Title: Gallus gallus ATP6V1C1 (V-type proton ATPase subunit C)

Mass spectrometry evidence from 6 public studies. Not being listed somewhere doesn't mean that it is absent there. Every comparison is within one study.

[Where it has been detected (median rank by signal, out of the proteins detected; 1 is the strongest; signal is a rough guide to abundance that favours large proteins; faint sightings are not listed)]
- brain [rank 830 of 6300 (1 study)]
- chondrogenic micromass culture [rank 2100 of 5900 (1 study)]
- DT40 cells [rank 2100 of 5100 (2 studies, 1900 to 2300)]
- liver [rank 2600 of 5300 (1 study)]
- midbrain [rank 3300 of 5800 (1 study)]

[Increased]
- day 15 vs day 1 of chondrogenic culture — chondrogenic micromass cultures from chicken embryonic limb bud chondroprogenitor cells — 1.6x (n=3)